## Multiple organellar RNA editing factor 8 chloroplastic/mitochondrial (LOC100282986), Zea mays [K7WGQ3]

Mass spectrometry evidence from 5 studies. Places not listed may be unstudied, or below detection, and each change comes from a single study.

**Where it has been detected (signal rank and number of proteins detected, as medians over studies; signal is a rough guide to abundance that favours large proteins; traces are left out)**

- root; rank 730 of 3100 (2 studies, 220 to 1200)
- leaf (Zea mays with Bipolaris maydis); rank 360 of 680 (1 study)
- leaf; rank 810 of 1500 (1 study)

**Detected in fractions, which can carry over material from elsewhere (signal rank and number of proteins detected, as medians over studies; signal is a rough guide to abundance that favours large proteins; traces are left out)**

- root, soluble fraction; rank 320 of 1100 (1 study)